# Plasmodium falciparum PF3D7_1149200, Ring-infected erythrocyte surface antigen [Q8IHN1]

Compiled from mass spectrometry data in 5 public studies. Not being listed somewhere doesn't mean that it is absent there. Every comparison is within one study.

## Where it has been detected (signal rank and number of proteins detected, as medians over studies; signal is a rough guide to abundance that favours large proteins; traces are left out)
  cultured cells (Plasmodium falciparum with Homo sapiens) [rank 230 of 2500 (1 study)]
  asexual blood stage (Plasmodium falciparum with Homo sapiens) [rank 400 of 5900 (1 study)]
  gametocytes [rank 360 of 4300 (1 study)]
  cultured cells [rank 400 of 3500 (3 studies, 160 to 1300)]

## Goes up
  DPL deletion vs wild type, day 9 [Plasmodium falciparum IGP2 gametocytes in cultured human red blood cells]: 1.8-fold (n=4)
  DPL deletion vs wild type, day 12 [Plasmodium falciparum IGP2 gametocytes in cultured human red blood cells]: 1.7-fold (n=4)